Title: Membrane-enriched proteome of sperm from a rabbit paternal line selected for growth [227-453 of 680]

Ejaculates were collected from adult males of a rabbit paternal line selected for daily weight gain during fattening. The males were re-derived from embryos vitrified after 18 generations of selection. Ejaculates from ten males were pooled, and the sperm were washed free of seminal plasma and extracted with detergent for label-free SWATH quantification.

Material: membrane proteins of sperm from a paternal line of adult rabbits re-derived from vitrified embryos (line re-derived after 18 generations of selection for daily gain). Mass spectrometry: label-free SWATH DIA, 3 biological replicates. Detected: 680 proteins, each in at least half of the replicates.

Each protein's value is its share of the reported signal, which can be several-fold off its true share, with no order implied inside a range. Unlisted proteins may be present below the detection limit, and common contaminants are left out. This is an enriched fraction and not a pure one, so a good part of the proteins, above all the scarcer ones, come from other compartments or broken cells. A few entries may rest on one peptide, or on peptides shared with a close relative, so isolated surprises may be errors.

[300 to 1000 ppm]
ACADVL Acyl-CoA dehydrogenase very long chain
ACAT2 Uncharacterized protein
ACSL6 Long-chain-fatty-acid--CoA ligase 6
ACTL7A Actin like 7A
ACTRT3 Actin related protein T3
ADGRG2 Adhesion G protein-coupled receptor G2
ANXA4 Annexin
AOX1 Aldehyde oxidase 1
ARF4 ADP ribosylation factor 4
ATP1A4 Sodium/potassium-transporting ATPase subunit alpha
ATP5C1 ATP synthase subunit gamma
B6RFK9 Calcium-transporting ATPase
BAG6 BCL2 associated athanogene 6
CAMP Cathelicidin antimicrobial peptide
CCT6B Chaperonin containing TCP1 subunit 6B
CDC37 Cell division cycle 37
CFAP52 Cilia and flagella associated protein 52
CFAP70 Cilia and flagella associated protein 70
CSAD Cysteine sulfinic acid decarboxylase
DMBT1 Scavenger receptor cysteine-rich domain-containing protein DMBT1
DNAH7 Dynein axonemal heavy chain 7
DNALI1 Dynein axonemal light intermediate chain 1
DPEP2 Dipeptidase
DPP4 Dipeptidyl peptidase 4
EZR Ezrin
FKTN Fukutin
FTL Ferritin light chain
G1SCT4 Uncharacterized protein
G1TE07 Glypican 2
G1TMR0 Uncharacterized protein
G6PD Glucose-6-phosphate 1-dehydrogenase
GBA Glucosylceramidase
HSD17B4 Hydroxysteroid 17-beta dehydrogenase 4
HSPA4 Heat shock protein family A (Hsp70) member 4
IGHM Immunoglobulin heavy constant mu
IMPA1 Inositol-1-monophosphatase
IPO4 Importin 4
IPO5 Importin 5
JCHAIN Immunoglobulin J chain
KPNA4 Importin subunit alpha
KYAT3 Kynurenine aminotransferase 3
LAP3 Leucine aminopeptidase 3
LGALS3BP Galectin 3 binding protein
LOC100328621 Serpin family A member 1
LOC100344331 Solute carrier family 25 member 24
LOC100346690 Serpin domain-containing protein
LOC100352363 Cytochrome c oxidase subunit 6C
LOC100353673 Cytochrome c domain-containing protein
LOC100357811 Tetratricopeptide repeat domain 39B
LPCAT2 Lysophosphatidylcholine acyltransferase 2
MIF Macrophage migration inhibitory factor
NAGA Alpha-N-acetylgalactosaminidase
NCSTN Nicastrin
NDUFA10 NADH dehydrogenase [ubiquinone] 1 alpha subcomplex subunit 10, mitochondrial
NQO1 NAD(P)H quinone dehydrogenase 1
ORM1 Alpha-1-acid glycoprotein
P4HB Protein disulfide-isomerase
PGAM2 Phosphoglycerate mutase
PGD 6-phosphogluconate dehydrogenase, decarboxylating
PGER5 3alpha/17beta/20alpha-hydroxysteroid dehydrogenase
PKD2L2 Polycystin 2 like 2, transient receptor potential cation channel
PPP1R7 Protein phosphatase 1 regulatory subunit 7
PRKAG1 Protein kinase AMP-activated non-catalytic subunit gamma 1
PSMD12 Proteasome 26S subunit, non-ATPase 12
Q6X276 Huntingtin interacting protein 1-related
RSPH3 Radial spoke head 3 homolog
S100A12 Protein S100-A12
SCCPDH Saccharopine dehydrogenase (putative)
SLK STE20 like kinase
SOD1 Superoxide dismutase
SPATA18 Spermatogenesis associated 18
SPESP1 Sperm equatorial segment protein 1
SPR Sepiapterin reductase
SUCLA2 Succinate--CoA ligase
SULT1C4 Sulfotransferase
TESK2 Testis-specific kinase 2
TKT Transketolase
TOLLIP Toll interacting protein
TPPP2 Tubulin polymerization promoting protein family member 2
ZAN Zonadhesin
ZDHHC20 Palmitoyltransferase

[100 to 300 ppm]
A0A0G2JH23 Uncharacterized protein
ACADS Acyl-CoA dehydrogenase short chain
ACTN4 Actinin alpha 4
ADH5 S-(hydroxymethyl)glutathione dehydrogenase
AK7 Adenylate kinase 7
ALDH2 Aldehyde dehydrogenase 2 family (mitochondrial)
ANGPT4 Angiopoietin 4
ANXA7 Annexin
APOA1BP NAD(P)H-hydrate epimerase
APOO MICOS complex subunit
AQP2 Aquaporin-2
ARHGAP18 Rho GTPase activating protein 18
ATP2B4 Calcium-transporting ATPase
ATP5L ATP synthase F(0) complex subunit g, mitochondrial
ATP5PB ATP synthase subunit b
BASP1 Brain abundant membrane attached signal protein 1
C12orf10 Chromosome 12 open reading frame 10
C16orf89 Chromosome 16 open reading frame 89
CCDC173 Coiled-coil domain containing 173
CD9 Tetraspanin
CFAP44 Cilia and flagella associated protein 44
CFAP45 Cilia and flagella associated protein 45
CFAP58 Cilia and flagella associated protein 58
CLK2 Secretory carrier-associated membrane protein
COTL1 Coactosin like F-actin binding protein 1
CRYZ Crystallin zeta
DNAH1 Dynein axonemal heavy chain 1
DNAH12 Uncharacterized protein
DNAH17 Dynein axonemal heavy chain 17
DNAH3 Dynein axonemal heavy chain 3
DNAI2 Dynein axonemal intermediate chain 2
DNAJB13 DnaJ heat shock protein family (Hsp40) member B13
DPY19L2 Dpy-19 like 2
EFCAB1 EF-hand calcium binding domain 1
EFCAB10 EF-hand calcium binding domain 10
EFHC2 EF-hand domain containing 2
EIF4G1 Eukaryotic translation initiation factor 4 gamma 1
ELF1 E74 like ETS transcription factor 1
ENPP3 Ectonucleotide pyrophosphatase/phosphodiesterase 3
EPRS Glutamyl-prolyl-tRNA synthetase
FAM71A Family with sequence similarity 71 member A
FHL1 Uncharacterized protein
FUNDC2 FUN14 domain-containing protein 2
G1SHR9 Uncharacterized protein
G1SSV8 Armadillo repeat containing 4
G1T569 Glutathione peroxidase
G1TM92 Outer dense fiber of sperm tails 3B
GARS Glycyl-tRNA synthetase
GCN1 GCN1, eIF2 alpha kinase activator homolog
GGH Gamma-glutamyl hydrolase
GLB1L3 Beta-galactosidase
GLIPR1L1 GLI pathogenesis related 1 like 1
GLNE3 Globin E3
GML Glycosylphosphatidylinositol anchored molecule like
GMPPB GDP-mannose pyrophosphorylase B
GNAI2 G protein subunit alpha i2
GSTM2 Glutathione S-transferase
HADH Hydroxyacyl-CoA dehydrogenase
HADHA Hydroxyacyl-CoA dehydrogenase trifunctional multienzyme complex subunit alpha
HBB Hemoglobin, beta (Predicted)
HDLBP High density lipoprotein binding protein
HIBADH 3-hydroxyisobutyrate dehydrogenase
HIST1H1T Histone cluster 1 H1 family member t
HNRNPU Heterogeneous nuclear ribonucleoprotein U
HPRT Hypoxanthine phosphoribosyltransferase
HSPA13 Heat shock protein family A (Hsp70) member 13
IARS2 Isoleucyl-tRNA synthetase 2, mitochondrial
IDNK Gluconokinase
ISLR Immunoglobulin superfamily containing leucine rich repeat
LANCL1 LanC like 1
LIPJ Lipase
LOC100008796 Lipophilin CP
LOC100338257 WD repeat domain 64
LOC100338385 Neutral alpha-glucosidase AB
LOC100339702 Uncharacterized protein
LOC100340360 Peptidase S1 domain-containing protein
LOC100341160 Lysozyme
LOC100345032 Disintegrin and metalloproteinase domain-containing protein 20-like
LOC100345623 Amine oxidase
LOC100346816 Mitochondrial proton/calcium exchanger protein
LOC100349548 Uncharacterized protein
LOC100354037 Uncharacterized protein
LOC103346478 LRRC37A/B like protein 1 C-terminal domain-containing protein
LY6K Uncharacterized protein
MGLL Monoglyceride lipase
MMP7 Matrix metalloproteinase
MMS19 MMS19 homolog, cytosolic iron-sulfur assembly component
MS4A14 Membrane spanning 4-domains A14
MYO1E Myosin IE
NANS Uncharacterized protein
NAP1L4 Nucleosome assembly protein 1 like 4
NDUFS3 NADH:ubiquinone oxidoreductase core subunit S3
NME5 NME/NM23 family member 5
NNT Nicotinamide nucleotide transhydrogenase
NT5C3A 5'-nucleotidase
NT5M 5',3'-nucleotidase, mitochondrial
NUP210L Nucleoporin 210 like
NXN Nucleoredoxin
O97861 Cystatin B
OGDHL Oxoglutarate dehydrogenase like
PDCD6IP Programmed cell death 6 interacting protein
PDE10A Phosphodiesterase
PDHA2 Pyruvate dehydrogenase E1 component subunit alpha
PDILT Protein disulfide isomerase like, testis expressed
PEMT Phosphatidylethanolamine N-methyltransferase
PFKM ATP-dependent 6-phosphofructokinase
PKM Pyruvate kinase
PLBD2 Phospholipase B-like
PPP4R1 Uncharacterized protein
PPP6R3 Protein phosphatase 6 regulatory subunit 3
PRCP Prolylcarboxypeptidase
PRMT5 Protein arginine N-methyltransferase 5
PSMB5 Proteasome subunit beta type
PTPA Serine/threonine-protein phosphatase 2A activator
Q9N2G7 Eukaryotic polypeptide chain release factor 3
QSOX1 Sulfhydryl oxidase
RAH1 Ribonuclease A H1
RAK1 Ribonuclease A K1
RANBP17 RAN binding protein 17
RHCG Ammonium transporter Rh type C
RPLP0 Large ribosomal subunit protein uL10
RPLP1 Uncharacterized protein
RSPH1 Radial spoke head 1 homolog
SCARB2 Scavenger receptor class B member 2
SHTN1 Shootin 1
SLC16A1 Solute carrier family 16 member 1
SLC44A5 Solute carrier family 44 member 5
SPACA4 Sperm acrosome associated 4
SPACA9 Sperm acrosome associated 9
SPAG6 Sperm associated antigen 6
SPATC1 Spermatogenesis and centriole associated 1
TBCD Tubulin folding cofactor D
TEKT1 Tektin 1
TEX101 Uncharacterized protein
TLN1 Talin 1
TMCO2 Transmembrane and coiled-coil domains 2
TNPO1 Transportin 1
TSPAN1 Tetraspanin
TSPAN16 Tetraspanin
TWF1 Twinfilin actin binding protein 1
TXNDC17 Thioredoxin domain containing 17
TXNIP Thioredoxin interacting protein
U3KMU6 Cytochrome b-c1 complex subunit Rieske, mitochondrial
WFDC2 WAP four-disulfide core domain protein 2
XPNPEP1 X-prolyl aminopeptidase 1
ZPBP2 Zona pellucida binding protein 2